Putative importin beta-1 subunit (C4B63_47g73) in Trypanosoma cruzi

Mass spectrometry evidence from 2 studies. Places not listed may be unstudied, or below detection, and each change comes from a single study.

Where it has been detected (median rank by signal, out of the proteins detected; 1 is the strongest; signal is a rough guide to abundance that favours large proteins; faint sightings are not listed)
* cultured cells (Trypanosoma cruzi with Rattus norvegicus) [rank 380 of 3100 (1 study)]
* trypomastigotes [rank 600 of 2300 (1 study)]
* cultured cells [rank 880 of 3200 (1 study)]

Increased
* Trypanosoma cruzi Sylvio X10 metacyclic trypomastigotes purified from culture vs Trypanosoma cruzi Sylvio X10 epimastigotes from axenic culture | metacyclic trypomastigotes vs epimastigotes | 1.4× (n=4)
* Trypanosoma cruzi Sylvio X10 amastigotes purified from infected H9-C2 cardiomyocyte cultures vs Trypanosoma cruzi Sylvio X10 epimastigotes from axenic culture | amastigotes vs epimastigotes | 2.5× (n=4)
* Trypanosoma cruzi Sylvio X10 cell culture-derived trypomastigotes from infected H9-C2 cardiomyocyte cultures vs Trypanosoma cruzi Sylvio X10 epimastigotes from axenic culture | cell-derived trypomastigotes vs epimastigotes | 2.1× (n=4)